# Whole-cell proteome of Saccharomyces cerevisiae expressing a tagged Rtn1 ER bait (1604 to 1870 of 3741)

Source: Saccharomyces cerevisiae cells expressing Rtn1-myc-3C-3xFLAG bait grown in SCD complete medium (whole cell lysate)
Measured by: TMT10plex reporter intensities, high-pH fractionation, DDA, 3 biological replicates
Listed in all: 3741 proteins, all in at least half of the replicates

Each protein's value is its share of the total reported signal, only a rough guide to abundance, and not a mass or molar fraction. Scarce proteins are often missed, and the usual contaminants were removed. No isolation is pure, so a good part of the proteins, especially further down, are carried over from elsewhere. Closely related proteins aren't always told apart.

1604. RNA14, mRNA 3'-end-processing protein RNA14 | 0.014%
1605. PET123, Small ribosomal subunit protein mS26 | 0.014%
1606. POM34, Nucleoporin POM34 | 0.014%
1607. REP1, Partitioning protein REP1 | 0.014%
1608. DTD1, D-aminoacyl-tRNA deacylase | 0.014%
1609. ERG11, Lanosterol 14-alpha demethylase CYP51 | 0.014%
1610. GRX7, Monothiol glutaredoxin-7 | 0.014%
1611. PPH21, Serine/threonine-protein phosphatase PP2A-1 catalytic subunit | 0.014%
1612. OAC1, Mitochondrial oxaloacetate transport protein | 0.014%
1613. HSP31, Glutathione-independent glyoxalase HSP31 | 0.014%
1614. YAP1, AP-1-like transcription factor YAP1 | 0.014%
1615. PAM18, Mitochondrial import inner membrane translocase subunit TIM14 | 0.014%
1616. ARP8, Actin-like protein ARP8 | 0.014%
1617. GEF1, Anion/proton exchange transporter GEF1 | 0.014%
1618. RPB3, DNA-directed RNA polymerase II subunit RPB3 | 0.014%
1619. NGG1, SAGA complex subunit NGG1 | 0.014%
1620. NMT1, Glycylpeptide N-tetradecanoyltransferase | 0.014%
1621. PTC7, Protein phosphatase 2C homolog 7, mitochondrial | 0.014%
1622. GRX5, Monothiol glutaredoxin-5, mitochondrial | 0.014%
1623. INP52, Polyphosphatidylinositol phosphatase INP52 | 0.014%
1624. MRP7, Large ribosomal subunit protein bL27m | 0.014%
1625. PRP19, Pre-mRNA-processing factor 19 | 0.014%
1626. MEX67, mRNA export factor MEX67 | 0.014%
1627. SCM4, Protein SCM4 | 0.014%
1628. RGR1, Mediator of RNA polymerase II transcription subunit 14 | 0.014%
1629. CAB2, Phosphopantothenate--cysteine ligase CAB2 | 0.014%
1630. DAM1, DASH complex subunit DAM1 | 0.014%
1631. RCY1, Recyclin-1 | 0.014%
1632. SRO7, Lethal(2) giant larvae protein homolog SRO7 | 0.014%
1633. UBP1, Ubiquitin carboxyl-terminal hydrolase 1 | 0.014%
1634. IMD2, Inosine-5'-monophosphate dehydrogenase 2 | 0.014%
1635. RRP17, Ribosomal RNA-processing protein 17 | 0.014%
1636. UTP23, rRNA-processing protein UTP23 | 0.014%
1637. DCS2, Inactive diphosphatase DCS2 | 0.014%
1638. SBH2, Protein transport protein SBH2 | 0.014%
1639. NUP84, Nucleoporin NUP84 | 0.014%
1640. YPD1, Phosphorelay intermediate protein YPD1 | 0.014%
1641. SGT1, Protein SGT1 | 0.014%
1642. MKS1, Negative regulator of RAS-cAMP pathway | 0.014%
1643. YBP1, YAP1-binding protein 1 | 0.014%
1644. SEC61, Protein transport protein SEC61 | 0.014%
1645. FUS3, Mitogen-activated protein kinase FUS3 | 0.014%
1646. DLD2, D-2-hydroxyglutarate--pyruvate transhydrogenase DLD2 | 0.014%
1647. YGL082W, Uncharacterized protein YGL082W | 0.014%
1648. GEA1, ARF guanine-nucleotide exchange factor 1 | 0.014%
1649. DPB4, DNA polymerase epsilon subunit D | 0.013%
1650. GCN2, eIF-2-alpha kinase GCN2 | 0.013%
1651. EUG1, Protein disulfide-isomerase EUG1 | 0.013%
1652. COQ11, MIOREX complex component 2 | 0.013%
1653. MCA1, Metacaspase-1 | 0.013%
1654. YER134C, Putative magnesium-dependent phosphatase YER134C | 0.013%
1655. APM3, AP-3 complex subunit mu | 0.013%
1656. LRO1, Phospholipid:diacylglycerol acyltransferase | 0.013%
1657. MDL1, ATP-dependent permease MDL1, mitochondrial | 0.013%
1658. VRP1, Verprolin | 0.013%
1659. OPI1, Transcriptional repressor OPI1 | 0.013%
1660. STU1, Protein STU1 | 0.013%
1661. UTR2, Congo red hypersensitive protein 2 | 0.013%
1662. RPC37, DNA-directed RNA polymerase III subunit RPC5 | 0.013%
1663. SNU71, U1 small nuclear ribonucleoprotein component SNU71 | 0.013%
1664. HDA1, Histone deacetylase HDA1 | 0.013%
1665. SHY1, Cytochrome oxidase assembly protein SHY1 | 0.013%
1666. SNF5, SWI/SNF chromatin-remodeling complex subunit SNF5 | 0.013%
1667. LGE1, Transcriptional regulatory protein LGE1 | 0.013%
1668. NHP6A, Non-histone chromosomal protein 6A | 0.013%
1669. HBT1, Protein HBT1 | 0.013%
1670. MIC60, MICOS complex subunit MIC60 | 0.013%
1671. DEG1, tRNA pseudouridine(38/39) synthase | 0.013%
1672. CKB1, Casein kinase II subunit beta | 0.013%
1673. YET3, Endoplasmic reticulum transmembrane protein 3 | 0.013%
1674. SCH9, Serine/threonine-protein kinase SCH9 | 0.013%
1675. SWC4, SWR1-complex protein 4 | 0.013%
1676. REE1, Regulation of enolase protein 1 | 0.013%
1677. ADE8, Phosphoribosylglycinamide formyltransferase | 0.013%
1678. RSC58, Chromatin structure-remodeling complex protein RSC58 | 0.013%
1679. PKH1, Serine/threonine-protein kinase PKH1 | 0.013%
1680. RCF2, Respiratory supercomplex factor 2, mitochondrial | 0.013%
1681. RSM28, Small ribosomal subunit protein mS46 | 0.013%
1682. SCY1, Protein kinase-like protein SCY1 | 0.013%
1683. UBP13, Ubiquitin carboxyl-terminal hydrolase 13 | 0.013%
1684. KRE6, Beta-glucan synthesis-associated protein KRE6 | 0.013%
1685. UBC4, Ubiquitin-conjugating enzyme E2 4 | 0.013%
1686. ATG26, Sterol 3-beta-glucosyltransferase | 0.013%
1687. RQC1, Ribosome quality control complex subunit 1 | 0.013%
1688. EMC2, ER membrane protein complex subunit 2 | 0.013%
1689. SMD1, Small nuclear ribonucleoprotein Sm D1 | 0.013%
1690. IRA2, Inhibitory regulator protein IRA2 | 0.013%
1691. RRP43, Exosome complex component RRP43 | 0.013%
1692. TIM54, Mitochondrial import inner membrane translocase subunit TIM54 | 0.013%
1693. VTA1, Vacuolar protein sorting-associated protein VTA1 | 0.013%
1694. DUF1, DUB-associated factor 1 | 0.013%
1695. RHO5, GTP-binding protein RHO5 | 0.013%
1696. CEX1, Cytoplasmic export protein 1 | 0.013%
1697. MRPL8, Large ribosomal subunit protein bL17m | 0.013%
1698. HSM3, DNA mismatch repair protein HSM3 | 0.013%
1699. YPK9, Vacuolar cation-transporting ATPase YPK9 | 0.013%
1700. DCR2, Phosphatase DCR2 | 0.013%
1701. XPT1, Xanthine phosphoribosyltransferase 1 | 0.013%
1702. SAR1, Small COPII coat GTPase SAR1 | 0.013%
1703. RPC34, DNA-directed RNA polymerase III subunit RPC6 | 0.013%
1704. DYN2, Dynein light chain 1, cytoplasmic | 0.013%
1705. PRP42, U1 small nuclear ribonucleoprotein component PRP42 | 0.013%
1706. RTT103, Regulator of Ty1 transposition protein 103 | 0.013%
1707. SPO14, Phospholipase D1 | 0.013%
1708. DPL1, Sphingosine-1-phosphate lyase | 0.013%
1709. YNL035C, Uncharacterized WD repeat-containing protein YNL035C | 0.013%
1710. GIR2, Protein GIR2 | 0.013%
1711. BUD21, U3 small nucleolar RNA-associated protein 16 | 0.013%
1712. CFT1, Protein CFT1 | 0.013%
1713. TFC4, Transcription factor tau 131 kDa subunit | 0.013%
1714. RIO1, Serine/threonine-protein kinase RIO1 | 0.013%
1715. VID30, GID complex subunit 1 | 0.013%
1716. RKM1, Ribosomal lysine N-methyltransferase 1 | 0.013%
1717. GIP3, GLC7-interacting protein 3 | 0.013%
1718. MRPS35, Small ribosomal subunit protein mS45 | 0.013%
1719. CTR86, Ataxin-10 homolog | 0.013%
1720. NPR1, Nitrogen permease reactivator protein | 0.013%
1721. RPO41, DNA-directed RNA polymerase, mitochondrial | 0.013%
1722. MCX1, ATP-dependent clpX-like chaperone, mitochondrial | 0.013%
1723. ELP4, Elongator complex protein 4 | 0.013%
1724. SAC7, GTPase-activating protein SAC7 | 0.013%
1725. SSO2, Protein SSO2 | 0.013%
1726. WHI2, Growth regulation protein | 0.013%
1727. LDB19, Protein LDB19 | 0.013%
1728. NHP10, Non-histone protein 10 | 0.013%
1729. FET3, Iron transport multicopper oxidase FET3 | 0.013%
1730. CYB5, Cytochrome b5 | 0.013%
1731. LAA1, AP-1 accessory protein LAA1 | 0.012%
1732. YMR102C, WD repeat-containing protein YMR102C | 0.012%
1733. HOS3, Histone deacetylase HOS3 | 0.012%
1734. MPD2, Protein disulfide isomerase MPD2 | 0.012%
1735. GYL1, Probable GTPase-activating protein GYL1 | 0.012%
1736. TRS31, Trafficking protein particle complex subunit 31 | 0.012%
1737. ALY2, Arrestin-related trafficking adapter 3 | 0.012%
1738. CDC14, Tyrosine-protein phosphatase CDC14 | 0.012%
1739. SNF12, Transcription regulatory protein SNF12 | 0.012%
1740. RGC1, Regulator of the glycerol channel 1 | 0.012%
1741. OCH1, Initiation-specific alpha-1,6-mannosyltransferase | 0.012%
1742. YRA2, RNA annealing protein YRA2 | 0.012%
1743. SSB2, Ribosome-associated molecular chaperone SSB2 | 0.012%
1744. INM1, Inositol monophosphatase 1 | 0.012%
1745. YPL245W, Uncharacterized protein YPL245W | 0.012%
1746. HRD3, ERAD-associated E3 ubiquitin-protein ligase component HRD3 | 0.012%
1747. PGA3, Plasma membrane-associated coenzyme Q6 reductase PGA3 | 0.012%
1748. ADH4, Alcohol dehydrogenase 4 | 0.012%
1749. ASM4, Nucleoporin ASM4 | 0.012%
1750. MRP8, Uncharacterized protein MRP8 | 0.012%
1751. RBA50, RNA polymerase II-associated protein RBA50 | 0.012%
1752. NIT3, Omega-amidase NIT3 | 0.012%
1753. YJR142W, Uncharacterized protein YJR142W | 0.012%
1754. YNL115C, Uncharacterized vacuolar membrane protein YNL115C | 0.012%
1755. YDL086W, Putative carboxymethylenebutenolidase | 0.012%
1756. NAT3, N-terminal acetyltransferase B complex catalytic subunit NAT3 | 0.012%
1757. FPK1, Flippase kinase 1 | 0.012%
1758. CLA4, Serine/threonine-protein kinase CLA4 | 0.012%
1759. AVL9, Late secretory pathway protein AVL9 | 0.012%
1760. CCC1, Protein CCC1 | 0.012%
1761. TRM10, tRNA (guanine(9)-N1)-methyltransferase | 0.012%
1762. YPL225W, Protein PBDC1 homolog | 0.012%
1763. OMS1, Methyltransferase OMS1, mitochondrial | 0.012%
1764. RTC5, Restriction of telomere capping protein 5 | 0.012%
1765. LAM5, Membrane-anchored lipid-binding protein LAM5 | 0.012%
1766. RPD3, Histone deacetylase RPD3 | 0.012%
1767. SKY1, Serine/threonine-protein kinase SKY1 | 0.012%
1768. MRPS18, Small ribosomal subunit protein uS11m | 0.012%
1769. YIL002W-A, Uncharacterized protein YIL002W-A | 0.012%
1770. RFC3, Replication factor C subunit 3 | 0.012%
1771. COQ4, Ubiquinone biosynthesis protein COQ4, mitochondrial | 0.012%
1772. TIM13, Mitochondrial import inner membrane translocase subunit TIM13 | 0.012%
1773. SNF4, 5'-AMP-activated protein kinase subunit gamma | 0.012%
1774. AFG3, Mitochondrial inner membrane m-AAA protease component YTA10 | 0.012%
1775. WHI3, Protein WHI3 | 0.012%
1776. FMP25, Protein FMP25, mitochondrial | 0.012%
1777. MRP51, Small ribosomal subunit protein bS1m | 0.012%
1778. PAP1, Poly(A) polymerase | 0.012%
1779. BNI4, Protein BNI4 | 0.012%
1780. IES1, Ino eighty subunit 1 | 0.012%
1781. DPH1, 2-(3-amino-3-carboxypropyl)histidine synthase subunit 1 | 0.012%
1782. RPB9, DNA-directed RNA polymerase II subunit RPB9 | 0.012%
1783. YRB30, Ran-specific GTPase-activating protein 30 | 0.012%
1784. OLE1, Acyl-CoA desaturase 1 | 0.012%
1785. ARI1, NADPH-dependent aldehyde reductase ARI1 | 0.012%
1786. NHP6B, Non-histone chromosomal protein 6B | 0.012%
1787. YAK1, Dual specificity protein kinase YAK1 | 0.012%
1788. TGL1, Sterol esterase TGL1 | 0.012%
1789. ULP1, Ubiquitin-like-specific protease 1 | 0.012%
1790. ERG3, Delta(7)-sterol 5(6)-desaturase ERG3 | 0.012%
1791. RLP24, Ribosome biogenesis protein RLP24 | 0.012%
1792. TOS7, Uncharacterized membrane protein TOS7 | 0.012%
1793. DID4, DOA4-independent degradation protein 4 | 0.012%
1794. RGD2, Rho-GTPase-activating protein RGD2 | 0.012%
1795. SSM4, ERAD-associated E3 ubiquitin-protein ligase DOA10 | 0.012%
1796. YCK3, Casein kinase I homolog 3 | 0.012%
1797. RGA2, Rho-type GTPase-activating protein 2 | 0.012%
1798. CMK1, Calcium/calmodulin-dependent protein kinase I | 0.012%
1799. NOP8, 60S ribosome subunit biogenesis protein NOP8 | 0.012%
1800. MSB1, Morphogenesis-related protein MSB1 | 0.012%
1801. SDA1, Protein SDA1 | 0.012%
1802. LYS21, Homocitrate synthase, mitochondrial | 0.012%
1803. YKL069W, Free methionine-R-sulfoxide reductase | 0.012%
1804. RAV1, Regulator of V-ATPase in vacuolar membrane protein 1 | 0.012%
1805. BEM3, GTPase-activating protein BEM3 | 0.012%
1806. COG7, Conserved oligomeric Golgi complex subunit 7 | 0.012%
1807. VMS1, tRNA endonuclease VMS1 | 0.012%
1808. CFT2, Cleavage factor two protein 2 | 0.012%
1809. RFC4, Replication factor C subunit 4 | 0.012%
1810. PSD1, Phosphatidylserine decarboxylase proenzyme 1, mitochondrial | 0.012%
1811. MRPL20, Large ribosomal subunit protein mL58 | 0.012%
1812. RSM7, Small ribosomal subunit protein uS7m | 0.012%
1813. CTK1, CTD kinase subunit alpha | 0.012%
1814. ACK1, Activator of C kinase protein 1 | 0.012%
1815. MGR1, Mitochondrial inner membrane i-AAA protease supercomplex subunit MGR1 | 0.012%
1816. ASG1, Activator of stress genes 1 | 0.012%
1817. SEC10, Exocyst complex component SEC10 | 0.012%
1818. PHO85, Cyclin-dependent protein kinase PHO85 | 0.012%
1819. YAP3, AP-1-like transcription factor YAP3 | 0.012%
1820. SYG1, Protein SYG1 | 0.012%
1821. RNH70, RNA exonuclease 1 | 0.012%
1822. KTI12, Protein KTI12 | 0.012%
1823. ERG9, Squalene synthase ERG9 | 0.012%
1824. AIM29, Altered inheritance rate of mitochondria protein 29 | 0.012%
1825. RSC6, Chromatin structure-remodeling complex protein RSC6 | 0.012%
1826. TOA1, Transcription initiation factor IIA large subunit | 0.012%
1827. RPL36A, Large ribosomal subunit protein eL36A | 0.012%
1828. MTD1, Methylenetetrahydrofolate dehydrogenase [NAD(+)] | 0.012%
1829. RSC30, Chromatin structure-remodeling complex protein RSC30 | 0.012%
1830. UPF3, Nonsense-mediated mRNA decay protein 3 | 0.012%
1831. RPL8B, Large ribosomal subunit protein eL8B | 0.012%
1832. PIK1, Phosphatidylinositol 4-kinase PIK1 | 0.012%
1833. RDL2, Thiosulfate sulfurtransferase RDL2, mitochondrial | 0.012%
1834. NMA1, Nicotinamide/nicotinic acid mononucleotide adenylyltransferase 1 | 0.012%
1835. SEC12, Guanine nucleotide-exchange factor SEC12 | 0.012%
1836. PSK2, Serine/threonine-protein kinase PSK2 | 0.011%
1837. GRX8, Glutaredoxin-8 | 0.011%
1838. TRS120, Trafficking protein particle complex II-specific subunit 120 | 0.011%
1839. SIT4, Serine/threonine-protein phosphatase PP1-1 | 0.011%
1840. BUD2, Inhibitory regulator protein BUD2/CLA2 | 0.011%
1841. VPS51, Vacuolar protein sorting-associated protein 51 | 0.011%
1842. TOR1, Serine/threonine-protein kinase TOR1 | 0.011%
1843. PRP2, Pre-mRNA-splicing factor ATP-dependent RNA helicase-like protein PRP2 | 0.011%
1844. MDS3, Negative regulator of sporulation MDS3 | 0.011%
1845. FKH1, Fork head protein homolog 1 | 0.011%
1846. GNA1, Glucosamine 6-phosphate N-acetyltransferase | 0.011%
1847. SHE4, SWI5-dependent HO expression protein 4 | 0.011%
1848. VPS64, Vacuolar protein sorting-associated protein 64 | 0.011%
1849. HSF1, Heat shock transcription factor | 0.011%
1850. YMR074C, Uncharacterized protein YMR074C | 0.011%
1851. COQ8, Atypical kinase COQ8, mitochondrial | 0.011%
1852. SAN1, Protein SAN1 | 0.011%
1853. NRP1, Putative RNA-binding protein involved in heterochromatin assembly | 0.011%
1854. HFD1, Fatty aldehyde dehydrogenase HFD1 | 0.011%
1855. KEL2, Kelch repeat-containing protein 2 | 0.011%
1856. RRP45, Exosome complex component RRP45 | 0.011%
1857. GET2, Golgi to ER traffic protein 2 | 0.011%
1858. AST1, Protein AST1 | 0.011%
1859. ECT1, Ethanolamine-phosphate cytidylyltransferase | 0.011%
1860. DBP6, ATP-dependent RNA helicase DBP6 | 0.011%
1861. RIP1, Cytochrome b-c1 complex subunit Rieske, mitochondrial | 0.011%
1862. SPE1, Ornithine decarboxylase | 0.011%
1863. YGL140C, Uncharacterized membrane protein YGL140C | 0.011%
1864. RER2, Dehydrodolichyl diphosphate synthase complex subunit RER2 | 0.011%
1865. SLT2, Mitogen-activated protein kinase SLT2/MPK1 | 0.011%
1866. MRPL22, Large ribosomal subunit protein uL22m | 0.011%
1867. SPT2, Protein SPT2 | 0.011%
1868. RPC40, DNA-directed RNA polymerases I and III subunit RPAC1 | 0.011%
1869. PNG1, Peptide-N(4)-(N-acetyl-beta-glucosaminyl)asparagine amidase | 0.011%
1870. EBS1, Nonsense-mediated mRNA decay factor EBS1 | 0.011%